XP_017267255.1, trifunctional enzyme subunit beta, mitochondrial, Kryptolebias marmoratus

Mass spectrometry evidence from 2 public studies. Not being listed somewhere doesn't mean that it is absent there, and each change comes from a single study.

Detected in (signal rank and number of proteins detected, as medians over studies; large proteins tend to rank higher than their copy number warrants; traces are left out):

liver: rank 150 of 800 (1 study)
brain: rank 200 of 810 (1 study)
forebrain: rank 320 of 1200 (1 study)